# NCAPG, Non-SMC condensin I complex subunit G in Chlorocebus sabaeus [A0A0D9RVD8]

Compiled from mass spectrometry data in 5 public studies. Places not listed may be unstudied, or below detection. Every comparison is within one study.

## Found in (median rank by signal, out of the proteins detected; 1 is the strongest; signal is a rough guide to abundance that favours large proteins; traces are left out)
COS-7 cells — rank 2100 of 7900 (1 study)
Vero E6 cells — rank 2000 of 5100 (2 studies, 810 to 3200)
Vero E6 cells (Chlorocebus sabaeus with Severe acute respiratory syndrome coronavirus 2) — rank 2000 of 4300 (4 studies, 770 to 3100)